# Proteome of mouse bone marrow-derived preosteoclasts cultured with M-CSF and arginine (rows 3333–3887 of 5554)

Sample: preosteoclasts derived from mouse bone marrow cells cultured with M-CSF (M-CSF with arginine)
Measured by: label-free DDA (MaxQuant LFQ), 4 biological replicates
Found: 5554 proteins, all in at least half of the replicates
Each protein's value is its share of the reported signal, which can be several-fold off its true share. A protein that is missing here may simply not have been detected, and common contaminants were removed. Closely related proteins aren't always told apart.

rank	gene	protein id	amount (ppm)
3333	Mtmr3	Q8K296	23
3334	Pip4k2c	Q91XU3	23
3335	Atad2b	E9Q166	23
3336	Eloa	Q8CB77	23
3337	Mrpl39	Q9JKF7	23
3338	Appl2	Q8K3G9	23
3339	Rab29	Q91YQ1	23
3340	Pam16	Q9CQV1	23
3341	Arsk	Q9D2L1	23
3342	Trmt5	Q9D0C4	23
3343	Cd82	P40237	23
3344	Acot8	P58137	23
3345	Tprg1l	Q9DBS2	23
3346	Trim12c	D3Z3L3	23
3347	Bicd2	Q921C5	23
3348	Rmdn3	Q3UJU9	23
3349	Nhp2	Q9CRB2	23
3350	Rnaseh2c	Q9CQ18	23
3351	Nanp	Q9CPT3	23
3352	Uprt	B1AVZ0	23
3353	Mgat1	P27808	23
3354	Agfg1	Q8K2K6	23
3355	Cd37	Q61470	23
3356	Pym1	Q8CHP5	23
3357	Txlna	Q6PAM1	23
3358	Arpc1a	Q9R0Q6	23
3359	Uros	P51163	23
3360	Ncbp2	Q9CQ49	23
3361	Mtnd4	P03911	23
3362	Lsm12	Q9D0R8	23
3363	Cfap20	Q8BTU1	23
3364	Parp10	Q8CIE4	23
3365	Cc2d1a	Q8K1A6	23
3366	Zdhhc13	Q9CWU2	23
3367	Lyrm4	Q8K215	23
3368	Fcgr4	A0A0B4J1G0	23
3369	Rnf20	Q5DTM8	23
3370	Snapin	Q9Z266	23
3371	Ptpn12	P35831	23
3372	Agpat4	Q8K4X7	23
3373	Mboat7	Q8CHK3	23
3374	Slc2a6	Q3UDF0	23
3375	Dpy19l1	A6X919	23
3376	Nudt9	Q8BVU5	23
3377	Tmem205	Q91XE8	23
3378	Coq8b	Q566J8	23
3379	Nf1	Q04690	23
3380	Pip4p1	Q3TWL2	23
3381	Bag5	Q8CI32	22
3382	Nrm	Q8VC65	22
3383	Naa35	Q6PHQ8	22
3384	Cpsf7	Q8BTV2	22
3385	Ppp4r2	Q0VGB7	22
3386	Fmr1	P35922	22
3387	Ppil2	Q9D787	22
3388	Trappc10	Q3TLI0	22
3389	Mrpl2	Q9D773	22
3390	Rmdn1	Q9DCV4	22
3391	Timm23	Q9WTQ8	22
3392	Dyrk1a	Q61214	22
3393	Yif1b	Q9CX30	22
3394	Inpp5b	Q8K337	22
3395	Ppil4	Q9CXG3	22
3396	Coa3	Q9D2R6	22
3397	Ik	Q9Z1M8	22
3398	Sbno1	Q689Z5	22
3399	Tubgcp2	Q921G8	22
3400	Synj2bp	Q9D6K5	22
3401	Thoc7	Q7TMY4	22
3402	Fcsk	Q7TMC8	22
3403	Trabd	Q99JY4	22
3404	Grk6	O70293	22
3405	Relb	Q04863	22
3406	Gfer	P56213	22
3407	Vrk3	Q8K3G5	22
3408	Trmt6	Q8CE96	22
3409	Commd1	Q8K4M5	22
3410	Pdk1	Q8BFP9	22
3411	Cyb5r4	Q3TDX8	22
3412	Arhgap15	Q811M1	22
3413	Micu2	Q8CD10	22
3414	Irf8	P23611	22
3415	Decr2	Q9WV68	22
3416	Nol11	Q8BJW5	22
3417	Cd93	O89103	22
3418	Eny2	Q9JIX0	22
3419	Gpr84	Q8CIM5	22
3420	Cers6	Q8C172	22
3421	Mix23	Q8R3Q6	22
3422	Ssh3	Q8K330	22
3423	Mrpl10	Q3TBW2	22
3424	Snrpc	Q62241	22
3425	Notch2	O35516	22
3426	Baz1a	O88379	22
3427	Vamp3/Vamp2	P63024	22
3428	Mrpl49	Q9CQ40	22
3429	Armh3	Q6PD19	22
3430	Arfgap2	Q99K28	22
3431	Rptor	Q8K4Q0	22
3432	Cdyl	Q9WTK2	22
3433	Guf1	Q8C3X4	22
3434	Slc4a7	Q8BTY2	22
3435	Wdr6	Q99ME2	22
3436	Spryd4	Q91WK1	22
3437	Rbm14	Q8C2Q3	22
3438	Ppp1r12c	Q3UMT1	22
3439	Apoo	Q9DCZ4	22
3440	Dcp1a	Q91YD3	22
3441	Stk26	Q99JT2	22
3442	Mrpl4	Q9DCU6	22
3443	Tmem30a	Q8VEK0	22
3444	Nras	P08556	22
3445	Rnaseh2b	Q80ZV0	22
3446	Coq6	Q8R1S0	22
3447	Sema4d	O09126	21
3448	Pram1	Q6BCL1	21
3449	Pan3	Q640Q5	21
3450	Cgas	Q8C6L5	21
3451	Inpp5k	Q8C5L6	21
3452	Gtf3c1	Q8K284	21
3453	Gnpnat1	Q9JK38	21
3454	Slc11a1	P41251	21
3455	Gfm2	Q8R2Q4	21
3456	Abhd16a	Q9Z1Q2	21
3457	Tomm20	Q9DCC8	21
3458	Timm10	P62073	21
3459	Ppp1r18	Q8BQ30	21
3460	Sidt2	Q8CIF6	21
3461	Mrpl14	Q9D1I6	21
3462	Ttc38	A3KMP2	21
3463	Nudt2	P56380	21
3464	Acad10	Q8K370	21
3465	Psmg4	P0C7N9	21
3466	Sort1	Q6PHU5	21
3467	Stag1	Q9D3E6	21
3468	Cox7a2	P48771	21
3469	Lmf2	Q8C3X8	21
3470	Ube2e1	P52482	21
3471	Kif16b	B1AVY7	21
3472	Xylt2	Q9EPL0	21
3473	Syngr2	O55101	21
3474	Mrpl38	Q8K2M0	21
3475	Gdap2	Q9DBL2	21
3476	Mtmr12	Q80TA6	21
3477	Lnpk	Q7TQ95	21
3478	Tmlhe	Q91ZE0	21
3479	Pole3	Q9JKP7	21
3480	Nip7	Q9CXK8	21
3481	Cops7b	Q8BV13	21
3482	Trip13	Q3UA06	21
3483	Mecp2	Q9Z2D6	21
3484	Cog6	Q8R3I3	21
3485	B3glct	Q8BHT6	21
3486	Scfd2	Q8BTY8	21
3487	Tmem65	Q4VAE3	21
3488	Cpsf4	Q8BQZ5	21
3489	Ahctf1	Q8CJF7	21
3490	Exosc9	Q9JHI7	21
3491	Mcemp1	Q9D8U6	21
3492	Rfx1	P48377	21
3493	Chd1	P40201	21
3494	Cnot3	Q8K0V4	21
3495	Ints2	Q80UK8	21
3496	Sirt7	Q8BKJ9	21
3497	Gnpda2	Q9CRC9	21
3498	Ubqln2	Q9QZM0	21
3499	Nelfa	Q8BG30	21
3500	Vcam1	P29533	21
3501	Abhd10	Q6PE15	21
3502	Parn	Q8VDG3	21
3503	Kifap3	P70188	20
3504	Becn1	O88597	20
3505	Phkb	Q7TSH2	20
3506	Mrps35	Q8BJZ4	20
3507	Ubqln1	Q8R317	20
3508	Cdan1	Q8CC12	20
3509	Ubxn6	Q99PL6	20
3510	F8a1	Q00558	20
3511	Ilkap	Q8R0F6	20
3512	Pafah2	Q8VDG7	20
3513	Kpna2	P52293	20
3514	Ercc4	Q9QZD4	20
3515	Uchl1	Q9R0P9	20
3516	Tra2a	Q6PFR5	20
3517	Ptges2	Q8BWM0	20
3518	Mrpl41	Q9CQN7	20
3519	Atxn3	Q9CVD2	20
3520	Dpp8	Q80YA7	20
3521	Gabpa	Q00422	20
3522	Trmt10c	Q3UFY8	20
3523	Phip	Q8VDD9	20
3524	Usp10	P52479	20
3525	Cln3	Q61124	20
3526	Psme3ip1	Q91WE2	20
3527	Nfyc	P70353	20
3528	Nop10	Q9CQS2	20
3529	Mbd2	Q9Z2E1	20
3530	Nrf1	Q9WU00	20
3531	Lilrb4a	Q64281	20
3532	Ciao3	Q7TMW6	20
3533	Tor1b	Q9ER41	20
3534	Tfeb	Q9R210	20
3535	Ublcp1	Q8BGR9	20
3536	Nol9	Q3TZX8	20
3537	B4galt7	Q8R087	20
3538	Taok1	Q5F2E8	20
3539	Mtnd1	P03888	20
3540	Urb1	Q571H0	20
3541	Map7d1	A2AJI0	20
3542	Rbbp9	O88851	20
3543	Mtif2	Q91YJ5	20
3544	Plekho1	Q9JIY0	20
3545	Pola2	P33611	20
3546	Elp2	Q91WG4	20
3547	Heatr3	Q8BQM4	20
3548	Naprt	Q8CC86	20
3549	Ndufaf2	Q59J78	20
3550	Ythdc2	B2RR83	19
3551	Lhpp	Q9D7I5	19
3552	Atp6v0d2	Q80SY3	19
3553	Slmap	Q3URD3	19
3554	Dnph1	Q80VJ3	19
3555	Serhl	Q9EPB5	19
3556	Slc1a5	P51912	19
3557	Eef2k	O08796	19
3558	Tmx2	Q9D710	19
3559	Ppm1b	P36993	19
3560	Anapc5	Q8BTZ4	19
3561	Supt4h1a/Supt4h1b	P63271	19
3562	Ebna1bp2	Q9D903	19
3563	Znf638	Q61464	19
3564	Rb1	P13405	19
3565	Wdr41	Q3UDP0	19
3566	Mettl13	Q91YR5	19
3567	Plcb2	A3KGF7	19
3568	Psd4	Q8BLR5	19
3569	Arfrp1	Q8BXL7	19
3570	Ccdc88a	Q5SNZ0	19
3571	Cd99	Q8VCN6	19
3572	Ssr3	Q9DCF9	19
3573	Arrdc1	Q99KN1	19
3574	Gstz1	Q9WVL0	19
3575	Hexim1	Q8R409	19
3576	Naa20	P61600	19
3577	Rab12	P35283	19
3578	Rabl6	Q5U3K5	19
3579	Pklr	P53657	19
3580	Dbr1	Q923B1	19
3581	Trappc5	Q9CQA1	19
3582	Pex19	Q8VCI5	19
3583	Myef2	Q8C854	19
3584	Paxbp1	P58501	19
3585	Pcif1	P59114	19
3586	Poglut3	G5E897	19
3587	Cd72	P21855	19
3588	Ncoa5	Q91W39	19
3589	Creb1	Q01147	19
3590	Comtd1	Q8BIG7	19
3591	Ppil3	Q9D6L8	19
3592	Hdhd5	Q91WM2	19
3593	Nol6	Q8R5K4	19
3594	Ddhd2	Q80Y98	19
3595	Atp11c	Q9QZW0	19
3596	Mrpl17	Q9D8P4	19
3597	Carnmt1	Q80UY1	19
3598	Ago1	Q8CJG1	19
3599	Gcsh	Q91WK5	19
3600	Ikzf1	Q03267	19
3601	Ears2	Q9CXJ1	19
3602	Irak3	Q8K4B2	19
3603	Slc29a1	Q9JIM1	19
3604	Wipi2	Q80W47	19
3605	Ubl7	Q91W67	19
3606	Mrpl44	Q9CY73	19
3607	Impdh1	P50096	19
3608	Clasp1	Q80TV8	19
3609	Gsk3a	Q2NL51	18
3610	Ankrd17	Q99NH0	18
3611	Sco2	Q8VCL2	18
3612	Clybl	Q8R4N0	18
3613	Acsf3	Q3URE1	18
3614	Mrpl20	Q9CQL4	18
3615	Slc14a1	Q8VHL0	18
3616	Ubxn4	Q8VCH8	18
3617	Tfe3	Q64092	18
3618	Tbc1d4	Q8BYJ6	18
3619	Man1a1	P45700	18
3620	Dido1	Q8C9B9	18
3621	Ipo13	Q8K0C1	18
3622	Mindy2	Q6PDI6	18
3623	Ate1	Q9Z2A5	18
3624	Ube2j1	Q9JJZ4	18
3625	Pfdn4	Q3UWL8	18
3626	Gnl1	P36916	18
3627	Insr	P15208	18
3628	Mfn1	Q811U4	18
3629	Gp1bb	P56400	18
3630	Rpl37	Q9D823	18
3631	Pus10	Q9D3U0	18
3632	Nectin4	Q8R007	18
3633	Tmem176b	Q9R1Q6	18
3634	Foxk1	P42128	18
3635	Exosc5	Q9CRA8	18
3636	Mfap1	Q9CQU1	18
3637	Smc5	Q8CG46	18
3638	Fadd	Q61160	18
3639	Slc33a1	Q99J27	18
3640	Baiap2	Q8BKX1	18
3641	Iscu	Q9D7P6	18
3642	Shc1	P98083	18
3643	Prmt3	Q922H1	18
3644	Qrsl1	Q9CZN8	18
3645	Nudt3	Q9JI46	18
3646	Lig3	P97386	18
3647	Slc35a4	A0A087WQH8	18
3648	Pak1ip1	Q9DCE5	18
3649	Golt1b	Q9CR60	18
3650	Hbq1b	Q3U0A6	18
3651	Col4a1	P02463	18
3652	Cnnm3	Q32NY4	18
3653	Hscb	Q8K3A0	18
3654	Fbxo6	Q9QZN4	18
3655	Sntb2	Q61235	18
3656	Rhbdf2	Q80WQ6	18
3657	Prpf3	Q922U1	18
3658	Kdm2a	P59997	18
3659	Rbm28	Q8CGC6	18
3660	Exosc3	Q7TQK4	18
3661	Lpl	P11152	18
3662	Etv6	P97360	18
3663	Dctn6	Q9WUB4	18
3664	Ube2r2	Q6ZWZ2	18
3665	Ap5z1	Q3U829	18
3666	Riox2	Q8CD15	18
3667	Kntc1	Q8C3Y4	18
3668	Zfp384	E9Q1A5	18
3669	Emd	O08579	18
3670	Ctc1	Q5SUQ9	18
3671	Lztfl1	Q9JHQ5	18
3672	Irgm2	A0A140LIF8	18
3673	Ndufb6	Q3UIU2	18
3674	Nup43	P59235	18
3675	Brd2	Q7JJ13	18
3676	Lacc1	Q8BZT9	18
3677	Rcn2	Q8BP92	18
3678	Akap13	E9Q394	17
3679	Sh3glb2	Q8R3V5	17
3680	Timm8b	P62077	17
3681	Srsf4	Q8VE97	17
3682	Cst3	P21460	17
3683	Mrps31	Q61733	17
3684	Ccm2	Q8K2Y9	17
3685	Pip4p2	Q9CZX7	17
3686	Wapl	Q65Z40	17
3687	Ftsj1	Q8CBC7	17
3688	Ap4e1	Q80V94	17
3689	Ntan1	Q64311	17
3690	Vav2	Q60992	17
3691	Arsa	P50428	17
3692	Iws1	Q8C1D8	17
3693	Tspan14	Q8QZY6	17
3694	Glmn	Q8BZM1	17
3695	Ythdc1	E9Q5K9	17
3696	Dr1	Q91WV0	17
3697	Rai14	Q9EP71	17
3698	Sltm	Q8CH25	17
3699	Oxa1l	Q8BGA9	17
3700	Endod1	Q8C522	17
3701	Pi4kb	Q8BKC8	17
3702	Rhoc	Q62159	17
3703	Cryz	P47199	17
3704	Cog3	Q8CI04	17
3705	Agpat5	Q9D1E8	17
3706	Mcur1	Q9CXD6	17
3707	Tmem120a	Q8C1E7	17
3708	Lrba	Q9ESE1	17
3709	Ubac1	Q8VDI7	17
3710	Gtf3c5	Q8R2T8	17
3711	Ppat	Q8CIH9	17
3712	Pdpk1	Q9Z2A0	17
3713	Mrps6	P58064	17
3714	Abi3	Q8BYZ1	17
3715	Nudcd1	Q6PIP5	17
3716	Stx3	Q64704	17
3717	Trim65	Q8BFW4	17
3718	Htatsf1	Q8BGC0	17
3719	Clp1	Q99LI9	17
3720	Chchd6	Q91VN4	17
3721	Slc16a3	P57787	17
3722	Pdzd8	B9EJ80	17
3723	Pdp1	Q3UV70	17
3724	Poll	Q9QXE2	17
3725	Tns1	E9Q0S6	17
3726	Tbl1x	Q9QXE7	17
3727	Brat1	Q8C3R1	17
3728	Rab5a	Q9CQD1	17
3729	Nle1	Q8VEJ4	17
3730	Phf2	Q9WTU0	17
3731	Morf4l1	P60762	17
3732	Isy1	Q69ZQ2	17
3733	Abca3	Q8R420	17
3734	Slc4a1ap	E9Q585	17
3735	Adam9	Q61072	17
3736	Tmem11	Q8BK08	17
3737	Fam98c	E9PYD1	17
3738	Tcn2	O88968	17
3739	Clec12a	Q504P2	17
3740	Klhl9	Q6ZPT1	17
3741	Rab43	Q8CG50	17
3742	Rps6ka4	Q9Z2B9	17
3743	Cenpf	E9Q3P4	17
3744	Abcb10	Q9JI39	16
3745	Smad4	P97471	16
3746	Bcs1l	Q9CZP5	16
3747	Bpnt2	Q80V26	16
3748	Zyg11b	Q3UFS0	16
3749	Fpr1	P33766	16
3750	Cmtm7	Q9ESD6	16
3751	Tmem63a	Q91YT8	16
3752	Foxred1	Q3TQB2	16
3753	Mcat	Q8R3F5	16
3754	Rab22a	P35285	16
3755	Glmp	Q9JHJ3	16
3756	Dctpp1	Q9QY93	16
3757	Tlr1	Q9EPQ1	16
3758	Utp15	Q8C7V3	16
3759	Tapt1	Q4VBD2	16
3760	Ifi203	E9QAN9	16
3761	Ccdc50	Q810U5	16
3762	Rgs19	Q9CX84	16
3763	Tmcc1	Q69ZZ6	16
3764	Mlycd	Q99J39	16
3765	Msto1	Q2YDW2	16
3766	Casp7	P97864	16
3767	Ep400	Q8CHI8	16
3768	Ints8	Q80V86	16
3769	Gcc1	Q9D4H2	16
3770	Smcr8	Q3UMB5	16
3771	Fahd1	Q8R0F8	16
3772	Bckdha	P50136	16
3773	Smpdl3b	P58242	16
3774	Mipep	A6H611	16
3775	Vwf	Q8CIZ8	16
3776	Stam	P70297	16
3777	Trim34a/Trim34b	Q99PP6	16
3778	Ccnk	O88874	16
3779	Dap	Q91XC8	16
3780	Rpap3	Q9D706	16
3781	Tpcn1	Q9EQJ0	16
3782	Smap1	Q91VZ6	16
3783	Trim56	Q80VI1	16
3784	Ddx27	Q921N6	16
3785	Rasgrp2	Q9QUG9	16
3786	Ncdn	Q9Z0E0	16
3787	Runx1	Q03347	16
3788	Trafd1	Q3UDK1	16
3789	Mrps28	Q9CY16	16
3790	Nt5dc3	Q3UHB1	16
3791	Fmnl2	A2APV2	16
3792	Ncaph	Q8C156	16
3793	Arhgap27	A2AB59	16
3794	Gtf3c3	Q3TMP1	16
3795	Dnajb12	Q9QYI4	16
3796	Mta1	Q8K4B0	16
3797	Reps1	O54916	16
3798	Lonp2	Q9DBN5	16
3799	Gipc1	Q9Z0G0	16
3800	Trim32	Q8CH72	16
3801	Pex3	Q9QXY9	16
3802	Herc1	E9PZP8	16
3803	Ppie	Q9QZH3	16
3804	Cnot6l	Q8VEG6	16
3805	Abhd17b	Q7M759	16
3806	Lrrc8a	Q80WG5	16
3807	Mre11	Q61216	16
3808	Ercc6l	Q8BHK9	16
3809	Mrpl40	Q9Z2Q5	16
3810	Ergic2	Q9CR89	16
3811	Slc12a4	Q9JIS8	16
3812	Znf622	Q91VY9	16
3813	Acbd5	Q5XG73	16
3814	Bcl2l13	P59017	16
3815	Dock4	P59764	16
3816	Sdhaf2	Q8C6I2	16
3817	Ddx60	E9PZQ1	16
3818	Atp2c1	Q80XR2	16
3819	Naa16	Q9DBB4	16
3820	Kdm3b	Q6ZPY7	16
3821	Golga7	Q91W53	16
3822	Fto	Q8BGW1	16
3823	Nubp1	Q9R060	16
3824	Sec14l2	Q99J08	16
3825	Nifk	Q91VE6	16
3826	Pop1	Q9D4G5	16
3827	Parg	O88622	16
3828	Degs1	O09005	16
3829	Itpr3	P70227	16
3830	Rdh12	Q8BYK4	15
3831	Ddx56	Q9D0R4	15
3832	Gde1	Q9JL56	15
3833	Hps6	Q8BLY7	15
3834	Dse	Q8BLI4	15
3835	Bltp3b	A2RSJ4	15
3836	Nt5dc1	Q8C5P5	15
3837	Mrps17	Q9CQE3	15
3838	Shoc2	O88520	15
3839	Ube3c	Q80U95	15
3840	Cdk9	Q99J95	15
3841	Cyth1	Q9QX11	15
3842	Ddx54	Q8K4L0	15
3843	Tbc1d8	Q9Z1A9	15
3844	Cmtm3	Q99LJ5	15
3845	Anapc4	Q91W96	15
3846	Hspa1a/Hspa1b	Q61696	15
3847	Npm3	Q9CPP0	15
3848	Slc25a45	Q8CFJ7	15
3849	Rars2	Q3U186	15
3850	Smarcal1	Q8BJL0	15
3851	Trmu	Q9DAT5	15
3852	Gne	Q91WG8	15
3853	Mob3a	Q8BSU7	15
3854	Avl9	Q80U56	15
3855	Nmes1	Q810Q5	15
3856	Tst	P52196	15
3857	Plscr1	Q9JJ00	15
3858	Alg1	Q921Q3	15
3859	Naa40	Q8VE10	15
3860	Rbck1	Q9WUB0	15
3861	Rwdd1	Q9CQK7	15
3862	Atg16l1	Q8C0J2	15
3863	Med14	A2ABV5	15
3864	Arid4a	F8VPQ2	15
3865	Ikbkg	O88522	15
3866	Sepsecs	Q6P6M7	15
3867	Ubac2	Q8R1K1	15
3868	Rgs14	P97492	15
3869	Dennd1a	Q8K382	15
3870	Polr3a	B2RXC6	15
3871	Abcc4	E9Q236	15
3872	Scrib	Q80U72	15
3873	Nlrp3	Q8R4B8	15
3874	Rcl1	Q9JJT0	15
3875	Pld1	Q9Z280	15
3876	Cwc27	Q3TKY6	15
3877	Tkfc	Q8VC30	15
3878	Ube2g1	P62254	15
3879	Lemd3	Q9WU40	15
3880	Ptcd2	Q8R3K3	15
3881	Pik3r5	Q5SW28	15
3882	Mef2c/Mef2a	Q8CFN5	15
3883	Rmnd5a	Q80YQ8	15
3884	Arpp19	P56212	15
3885	Col4a2	P08122	15
3886	Gabarap	Q9DCD6	15
3887	Sema4a	Q62178	15